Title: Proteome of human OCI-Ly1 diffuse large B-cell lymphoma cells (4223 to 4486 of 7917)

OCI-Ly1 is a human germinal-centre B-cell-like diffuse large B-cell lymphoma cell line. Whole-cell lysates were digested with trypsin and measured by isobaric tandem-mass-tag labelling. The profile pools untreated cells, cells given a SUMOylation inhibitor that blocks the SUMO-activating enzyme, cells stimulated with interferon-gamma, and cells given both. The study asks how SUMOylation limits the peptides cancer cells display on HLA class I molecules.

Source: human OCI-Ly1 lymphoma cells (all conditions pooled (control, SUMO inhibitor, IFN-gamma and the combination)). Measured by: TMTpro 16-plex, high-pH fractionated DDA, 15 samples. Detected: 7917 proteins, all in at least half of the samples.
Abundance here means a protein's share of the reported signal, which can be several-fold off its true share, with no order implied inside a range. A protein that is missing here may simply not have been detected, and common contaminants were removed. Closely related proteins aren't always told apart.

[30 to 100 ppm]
ABCB6 (ATP-binding cassette sub-family B member 6) [Q9NP58]; ABHD11 (sn-1-specific diacylglycerol lipase ABHD11) [Q8NFV4]; ABRAXAS1 (BRCA1-A complex subunit Abraxas 1) [Q6UWZ7]; ACADS (Short-chain specific acyl-CoA dehydrogenase, mitochondrial) [P16219]; ACTR5 (Actin-related protein 5) [Q9H9F9]; ADO (2-aminoethanethiol dioxygenase) [Q96SZ5]; ALAS1 (5-aminolevulinate synthase, non-specific, mitochondrial) [P13196]; ALKBH4 (Alpha-ketoglutarate-dependent dioxygenase alkB homolog 4) [Q9NXW9]; ANKMY2 (Ankyrin repeat and MYND domain-containing protein 2) [Q8IV38]; ANKRD11 (Ankyrin repeat domain-containing protein 11) [Q6UB99]; ANKRD54 (Ankyrin repeat domain-containing protein 54) [Q6NXT1]; APC (Adenomatous polyposis coli protein) [P25054]; ARAP2 (Arf-GAP with Rho-GAP domain, ANK repeat and PH domain-containing protein 2) [Q8WZ64]; ARHGAP9 (Rho GTPase-activating protein 9) [Q9BRR9]; ARL1 (ADP-ribosylation factor-like protein 1) [P40616]; ARL2BP (ADP-ribosylation factor-like protein 2-binding protein) [Q9Y2Y0]; ARNT (Aryl hydrocarbon receptor nuclear translocator) [P27540]; ASAH1 (Acid ceramidase) [Q13510]; ASCC2 (Activating signal cointegrator 1 complex subunit 2) [Q9H1I8].
ATAD1 (Outer mitochondrial transmembrane helix translocase) [Q8NBU5]; ATG3 (Ubiquitin-like-conjugating enzyme ATG3) [Q9NT62]; ATP11C (Phospholipid-transporting ATPase IG) [Q8NB49]; ATP13A3 (Polyamine-transporting ATPase 13A3) [Q9H7F0]; ATXN3 (Ataxin-3) [P54252]; ATXN7 (Ataxin-7) [O15265]; B3GAT3 (Galactosylgalactosylxylosylprotein 3-beta-glucuronosyltransferase 3) [O94766]; BIRC2 (Baculoviral IAP repeat-containing protein 2) [Q13490]; BLOC1S1 (Biogenesis of lysosome-related organelles complex 1 subunit 1) [P78537]; BOLA2B (BolA-like protein 2) [A0A499FJE1]; BORCS6 (BLOC-1-related complex subunit 6) [Q96GS4]; BRD9 (Bromodomain-containing protein 9) [Q9H8M2]; C1orf198 (Uncharacterized protein C1orf198) [Q9H425]; CAMSAP3 (Calmodulin-regulated spectrin-associated protein 3) [Q9P1Y5]; CARNMT1 (Carnosine N-methyltransferase) [Q8N4J0]; CASP6 (Caspase-6) [P55212]; CCNDBP1 (Cyclin-D1-binding protein 1) [O95273]; CD27 (CD27 antigen) [P26842]; CD84 (SLAM family member 5) [Q9UIB8].
CDC7 (Cell division cycle 7-related protein kinase) [O00311]; CDK14 (Cyclin-dependent kinase 14) [O94921]; CDKN2C (Cyclin-dependent kinase 4 inhibitor C) [P42773]; CENPB (Major centromere autoantigen B) [P07199]; CEP120 (Centrosomal protein of 120 kDa) [Q8N960]; CEP44 (Centrosomal protein of 44 kDa) [Q9C0F1]; CIB1 (Calcium and integrin-binding protein 1) [Q99828]; CLASRP (CLK4-associating serine/arginine rich protein) [Q8N2M8]; CLCN3 (H(+)/Cl(-) exchange transporter 3) [P51790]; CLEC16A (Protein CLEC16A) [Q2KHT3]; CLK1 (Dual specificity protein kinase CLK1) [P49759]; CMC4 (Cx9C motif-containing protein 4) [P56277]; CNNM3 (Metal transporter CNNM3) [Q8NE01]; COA6 (Cytochrome c oxidase assembly factor 6 homolog) [Q5JTJ3]; COMMD4 (COMM domain-containing protein 4) [Q9H0A8]; COMMD5 (COMM domain-containing protein 5) [Q9GZQ3]; COMT (Catechol O-methyltransferase) [P21964]; COQ8A (Atypical kinase COQ8A, mitochondrial) [Q8NI60]; COX19 (Cytochrome c oxidase assembly protein COX19) [Q49B96].
CROCC (Rootletin) [Q5TZA2]; CTSA (Lysosomal protective protein) [P10619]; CYLD (Ubiquitin carboxyl-terminal hydrolase CYLD) [Q9NQC7]; DAB2IP (Disabled homolog 2-interacting protein) [Q5VWQ8]; DCAF5 (DDB1- and CUL4-associated factor 5) [Q96JK2]; DCP2 (m7GpppN-mRNA hydrolase) [Q8IU60]; DDAH2 (Putative hydrolase DDAH2) [O95865]; DDHD2 (Triacylglycerol hydrolase DDHD2) [O94830]; DDX3Y (ATP-dependent RNA helicase DDX3Y) [O15523]; DHRS4 (Dehydrogenase/reductase SDR family member 4) [Q9BTZ2]; DIABLO (Diablo IAP-binding mitochondrial protein) [Q9NR28]; DNAAF2 (Protein kintoun) [Q9NVR5]; DPH5 (Diphthine methyl ester synthase) [Q9H2P9]; DPP8 (Dipeptidyl peptidase 8) [Q6V1X1]; DVL2 (Segment polarity protein dishevelled homolog DVL-2) [O14641]; ELP5 (Elongator complex protein 5) [Q8TE02]; EMB (Embigin) [Q6PCB8]; EMC7 (Endoplasmic reticulum membrane protein complex subunit 7) [Q9NPA0]; EMC8 (ER membrane protein complex subunit 8) [O43402].
EMG1 (Ribosomal RNA small subunit methyltransferase NEP1) [Q92979]; EPC1 (Enhancer of polycomb homolog 1) [Q9H2F5]; ERGIC3 (Endoplasmic reticulum-Golgi intermediate compartment protein 3) [Q9Y282]; EXOSC1 (Exosome complex component CSL4) [Q9Y3B2]; FBXO21 (F-box only protein 21) [O94952]; FHIP2A (FHF complex subunit HOOK interacting protein 2A) [Q5W0V3]; FKBP2 (Peptidyl-prolyl cis-trans isomerase FKBP2) [P26885]; FKBPL (FK506-binding protein-like) [Q9UIM3]; FUT8 (Alpha-(1,6)-fucosyltransferase) [Q9BYC5]; FXN (Frataxin, mitochondrial) [Q16595]; GATC (Glutamyl-tRNA(Gln) amidotransferase subunit C, mitochondrial) [O43716]; GDAP2 (Ganglioside-induced differentiation-associated protein 2) [Q9NXN4]; GLRX (Glutaredoxin-1) [P35754]; GMEB1 (Glucocorticoid modulatory element-binding protein 1) [Q9Y692]; GNPDA2 (Glucosamine-6-phosphate deaminase 2) [Q8TDQ7]; GOLPH3L (Golgi phosphoprotein 3-like) [Q9H4A5]; GPALPP1 (GPALPP motifs-containing protein 1) [Q8IXQ4]; GPS2 (G protein pathway suppressor 2) [Q13227]; GSTCD (Glutathione S-transferase C-terminal domain-containing protein) [Q8NEC7].
GTF2H1 (General transcription factor IIH subunit 1) [P32780]; GTPBP3 (5-taurinomethyluridine-[tRNA] synthase subunit GTPB3, mitochondrial) [Q969Y2]; H6PD (GDH/6PGL endoplasmic bifunctional protein) [O95479]; HAUS4 (HAUS augmin-like complex subunit 4) [Q9H6D7]; HDAC9 (Histone deacetylase 9) [Q9UKV0]; HPS3 (BLOC-2 complex member HPS3) [Q969F9]; HPS5 (BLOC-2 complex member HPS5) [Q9UPZ3]; HRAS (GTPase HRas) [P01112]; HSD17B8 ((3R)-3-hydroxyacyl-CoA dehydrogenase) [Q92506]; IFT74 (Intraflagellar transport protein 74 homolog) [Q96LB3]; IKZF2 (Zinc finger protein Helios) [Q9UKS7]; INTS6L (Integrator complex subunit 6-like) [Q5JSJ4]; IRAK1 (Interleukin-1 receptor-associated kinase 1) [P51617]; ISG20L2 (Interferon-stimulated 20 kDa exonuclease-like 2) [Q9H9L3]; ITM2B (Integral membrane protein 2B) [Q9Y287]; JMJD6 (Bifunctional arginine demethylase and lysyl-hydroxylase JMJD6) [Q6NYC1]; JPT1 (Jupiter microtubule associated homolog 1) [Q9UK76]; KAT6B (Histone acetyltransferase KAT6B) [Q8WYB5]; KATNAL2 (Katanin p60 ATPase-containing subunit A-like 2) [Q8IYT4].
KBTBD2 (Kelch repeat and BTB domain-containing protein 2) [Q8IY47]; KDM1B (Lysine-specific histone demethylase 2) [Q8NB78]; KDM4C (Lysine-specific demethylase 4C) [Q9H3R0]; KDM6A (Lysine-specific demethylase 6A) [O15550]; KIFBP (KIF-binding protein) [Q96EK5]; L2HGDH (L-2-hydroxyglutarate dehydrogenase, mitochondrial) [Q9H9P8]; LIMK2 (LIM domain kinase 2) [P53671]; LRR1 (Leucine-rich repeat protein 1) [Q96L50]; LRRC41 (Leucine-rich repeat-containing protein 41) [Q15345]; LSM6 (U6 snRNA-associated Sm-like protein LSm6) [P62312]; MAN2A1 (Alpha-mannosidase 2) [Q16706]; MANBA (Beta-mannosidase) [O00462]; MAPDA (N6-Methyl-AMP deaminase) [Q6DHV7]; MAPK9 (Mitogen-activated protein kinase 9) [P45984]; MED10 (Mediator of RNA polymerase II transcription subunit 10) [Q9BTT4]; MEF2A (Myocyte-specific enhancer factor 2A) [Q02078]; METTL1 (tRNA (guanine-N(7)-)-methyltransferase) [Q9UBP6]; METTL14 (N(6)-adenosine-methyltransferase non-catalytic subunit METTL14) [Q9HCE5]; MFHAS1 (Malignant fibrous histiocytoma-amplified sequence 1) [Q9Y4C4].
MGAT3 (Beta-1,4-mannosyl-glycoprotein 4-beta-N-acetylglucosaminyltransferase) [Q09327]; MLLT1 (Protein ENL) [Q03111]; MRPL50 (Large ribosomal subunit protein mL50) [Q8N5N7]; MRPS16 (Small ribosomal subunit protein bS16m) [Q9Y3D3]; MSL2 (E3 ubiquitin-protein ligase MSL2) [Q9HCI7]; MSMO1 (Methylsterol monooxygenase 1) [Q15800]; MTERF3 (Transcription termination factor 3, mitochondrial) [Q96E29]; MTFR2 (Mitochondrial fission regulator 2) [Q6P444]; MTMR4 (Phosphatidylinositol-3,5-bisphosphate 3-phosphatase MTMR4) [Q9NYA4]; MVK (Mevalonate kinase) [Q03426]; MYH4 (Myosin-4) [Q9Y623]; NCKIPSD (NCK-interacting protein with SH3 domain) [Q9NZQ3]; NDUFB3 (NADH dehydrogenase [ubiquinone] 1 beta subcomplex subunit 3) [O43676]; NDUFC1 (NADH dehydrogenase [ubiquinone] 1 subunit C1, mitochondrial) [O43677]; NDUFS7 (NADH dehydrogenase [ubiquinone] iron-sulfur protein 7, mitochondrial) [O75251]; NEDD9 (Enhancer of filamentation 1) [Q14511]; NEK7 (Serine/threonine-protein kinase Nek7) [Q8TDX7]; NFIA (Nuclear factor 1 A-type) [Q12857]; NFKBIE (NF-kappa-B inhibitor epsilon) [O00221].
NISCH (Nischarin) [Q9Y2I1]; NSUN4 (5-cytosine rRNA methyltransferase NSUN4) [Q96CB9]; NUBP1 (Cytosolic Fe-S cluster assembly factor NUBP1) [P53384]; NUMB (Protein numb homolog) [P49757]; OTUD5 (OTU domain-containing protein 5) [Q96G74]; PALS1 (Protein PALS1) [Q8N3R9]; PARS2 (Probable proline--tRNA ligase, mitochondrial) [Q7L3T8]; PCGF5 (Polycomb group RING finger protein 5) [Q86SE9]; PDK1 ([Pyruvate dehydrogenase (acetyl-transferring)] kinase isozyme 1, mitochondrial) [Q15118]; PDRG1 (p53 and DNA damage-regulated protein 1) [Q9NUG6]; PEX19 (Peroxisomal biogenesis factor 19) [P40855]; PGRMC1 (Membrane-associated progesterone receptor component 1) [O00264]; PHF14 (PHD finger protein 14) [O94880]; PHF2 (Lysine-specific demethylase PHF2) [O75151]; PHF5A (PHD finger-like domain-containing protein 5A) [Q7RTV0]; PIAS4 (E3 SUMO-protein ligase PIAS4) [Q8N2W9]; PINX1 (PIN2/TERF1-interacting telomerase inhibitor 1) [Q96BK5]; PIP4K2A (Phosphatidylinositol 5-phosphate 4-kinase type-2 alpha) [P48426]; PIP4K2B (Phosphatidylinositol 5-phosphate 4-kinase type-2 beta) [P78356].
PLEK (Pleckstrin) [P08567]; PMAIP1 (Phorbol-12-myristate-13-acetate-induced protein 1) [Q13794]; POLR3F (DNA-directed RNA polymerase III subunit RPC6) [Q9H1D9]; PPFIBP2 (Liprin-beta-2) [Q8ND30]; PRKCE (Protein kinase C epsilon type) [Q02156]; PRPS2 (Ribose-phosphate pyrophosphokinase 2) [P11908]; PSMD10 (26S proteasome non-ATPase regulatory subunit 10) [O75832]; PTPRA (Receptor-type tyrosine-protein phosphatase alpha) [P18433]; PTRH2 (Peptidyl-tRNA hydrolase 2, mitochondrial) [Q9Y3E5]; PUS10 (tRNA pseudouridine synthase Pus10) [Q3MIT2]; PWWP3A (PWWP domain-containing DNA repair factor 3A) [Q2TAK8]; RAB27A (Ras-related protein Rab-27A) [P51159]; RAB30 (Ras-related protein Rab-30) [Q15771]; RAB4B (Ras-related protein Rab-4B) [P61018]; RAD17 (Cell cycle checkpoint protein RAD17) [O75943]; RBFOX2 (RNA binding protein fox-1 homolog 2) [O43251]; RC3H2 (Roquin-2) [Q9HBD1]; RCOR3 (REST corepressor 3) [Q9P2K3]; RFX1 (MHC class II regulatory factor RFX1) [P22670].
RIOK3 (Serine/threonine-protein kinase RIO3) [O14730]; RLIG1 (RNA ligase 1) [Q8N999]; RMND5A (E3 ubiquitin-protein transferase RMND5A) [Q9H871]; RNF10 (E3 ubiquitin-protein ligase RNF10) [Q8N5U6]; RPF1 (Ribosome production factor 1) [Q9H9Y2]; RPS19BP1 (Active regulator of SIRT1) [Q86WX3]; RPS6KA5 (Ribosomal protein S6 kinase alpha-5) [O75582]; RRAGC (Ras-related GTP-binding protein C) [Q9HB90]; RXRB (Retinoic acid receptor RXR-beta) [P28702]; SEC11C (Signal peptidase complex catalytic subunit SEC11C) [Q9BY50]; SENP1 (Sentrin-specific protease 1) [Q9P0U3]; SEPTIN11 (Septin-11) [Q9NVA2]; SETDB2 (Histone-lysine N-methyltransferase SETDB2) [Q96T68]; SETMAR (Histone-lysine N-methyltransferase SETMAR) [Q53H47]; SGF29 (SAGA-associated factor 29) [Q96ES7]; SGO1 (Shugoshin 1) [Q5FBB7]; SHKBP1 (SH3KBP1-binding protein 1) [Q8TBC3]; SIRT2 (NAD-dependent protein deacetylase sirtuin-2) [Q8IXJ6]; SLAIN2 (SLAIN motif-containing protein 2) [Q9P270].
SLAMF6 (SLAM family member 6) [Q96DU3]; SLC16A6 (Monocarboxylate transporter 7) [O15403]; SLC25A25 (Mitochondrial adenyl nucleotide antiporter SLC25A25) [Q6KCM7]; SLC7A1 (High affinity cationic amino acid transporter 1) [P30825]; SNAPIN (SNARE-associated protein Snapin) [O95295]; SNF8 (Vacuolar-sorting protein SNF8) [Q96H20]; SNRNP48 (U11/U12 small nuclear ribonucleoprotein 48 kDa protein) [Q6IEG0]; SNRPG/SNRPGP15 (Small nuclear ribonucleoprotein G) [P62308]; SP1 (Transcription factor Sp1) [P08047]; SP2 (Transcription factor Sp2) [Q02086]; SRA1 (Steroid receptor RNA activator 1) [Q9HD15]; SRPK2 (SRSF protein kinase 2) [P78362]; STK17B (Serine/threonine-protein kinase 17B) [O94768]; STK25 (Serine/threonine-protein kinase 25) [O00506]; SYDE2 (Rho GTPase-activating protein SYDE2) [Q5VT97]; TAF3 (Transcription initiation factor TFIID subunit 3) [Q5VWG9]; TARBP1 (tRNA (guanosine(18)-2'-O)-methyltransferase TARBP1) [Q13395]; TBC1D10C (Carabin) [Q8IV04]; TEC (Tyrosine-protein kinase Tec) [P42680].
TIMMDC1 (Complex I assembly factor TIMMDC1, mitochondrial) [Q9NPL8]; TMED5 (Transmembrane emp24 domain-containing protein 5) [Q9Y3A6]; TMEM201 (Transmembrane protein 201) [Q5SNT2]; TOPORS (E3 ubiquitin-protein ligase Topors) [Q9NS56]; TRA2A (Transformer-2 protein homolog alpha) [Q13595]; TRAF5 (TNF receptor-associated factor 5) [O00463]; TRAPPC5 (Trafficking protein particle complex subunit 5) [Q8IUR0]; TRIM38 (E3 ubiquitin-protein ligase TRIM38) [O00635]; TRIM65 (E3 ubiquitin-protein ligase TRIM65) [Q6PJ69]; TRNAU1AP (tRNA selenocysteine 1-associated protein 1) [Q9NX07]; TRUB2 (Pseudouridylate synthase TRUB2, mitochondrial) [O95900]; TTI2 (TELO2-interacting protein 2) [Q6NXR4]; UBAC1 (Ubiquitin-associated domain-containing protein 1) [Q9BSL1]; UBE2Q1 (Ubiquitin-conjugating enzyme E2 Q1) [Q7Z7E8]; UCKL1 (Uridine-cytidine kinase-like 1) [Q9NWZ5]; UNC119B (Protein unc-119 homolog B) [A6NIH7]; UQCC2 (Ubiquinol-cytochrome c reductase complex assembly factor 2) [Q9BRT2]; UQCRH/UQCRHL (Cytochrome b-c1 complex subunit 6, mitochondrial) [P07919]; UQCRQ (Cytochrome b-c1 complex subunit 8) [O14949].
USP37 (Ubiquitin carboxyl-terminal hydrolase 37) [Q86T82]; VPS13B (Intermembrane lipid transfer protein VPS13B) [Q7Z7G8]; VTI1A (Vesicle transport through interaction with t-SNAREs homolog 1A) [Q96AJ9]; WASH6P (WAS protein family homolog 6) [Q9NQA3]; WDCP (WD repeat and coiled-coil-containing protein) [Q9H6R7]; WRN (Bifunctional 3'-5' exonuclease/ATP-dependent helicase WRN) [Q14191]; ZCCHC3 (Zinc finger CCHC domain-containing protein 3) [Q9NUD5]; ZDHHC5 (Palmitoyltransferase ZDHHC5) [Q9C0B5]; ZFP36L2 (mRNA decay activator protein ZFP36L2) [P47974]; ZGPAT (Zinc finger CCCH-type with G patch domain-containing protein) [Q8N5A5]; ZKSCAN1 (Zinc finger protein with KRAB and SCAN domains 1) [P17029]; ZNF24 (Zinc finger protein 24) [P17028]; ZNF330 (Zinc finger protein 330) [Q9Y3S2]; ZNF451 (E3 SUMO-protein ligase ZNF451) [Q9Y4E5]; ZNF48 (Zinc finger protein 48) [Q96MX3]; ZSCAN18 (Zinc finger and SCAN domain-containing protein 18) [Q8TBC5]; ZYG11B (Protein zyg-11 homolog B) [Q9C0D3].